## SPG7 SPG7 matrix AAA peptidase subunit, paraplegin, Sus scrofa

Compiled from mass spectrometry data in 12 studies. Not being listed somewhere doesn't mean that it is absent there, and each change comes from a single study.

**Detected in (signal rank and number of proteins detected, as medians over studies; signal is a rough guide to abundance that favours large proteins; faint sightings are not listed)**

  anterior pituitary cells	rank 970 of 6400 (1 study)
  heart	rank 1100 of 2400 (1 study)
  oocytes	rank 1100 of 1700 (1 study)
  caudate nucleus	rank 2000 of 5100 (1 study)
  longissimus dorsi muscle	rank 2300 of 5100 (1 study)
  cerebral cortex	rank 2200 of 4600 (1 study)
  granulosa cells	rank 1900 of 3100 (1 study)
  heart left ventricle	rank 2100 of 3500 (1 study)
  liver	rank 3100 of 5600 (1 study)
  pancreatic ductal organoids	rank 3900 of 8300 (1 study)
  pituitary gland	rank 3400 of 6400 (1 study)
  pancreas	rank 3600 of 6900 (1 study)
  left ventricle	rank 3300 of 5000 (1 study)
  right ventricle	rank 3400 of 5000 (1 study)

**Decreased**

  6 months vs 0 months old, small-body Lijiang pigs — longissimus dorsi muscle of small-body Lijiang pigs — 1.6× (n=3)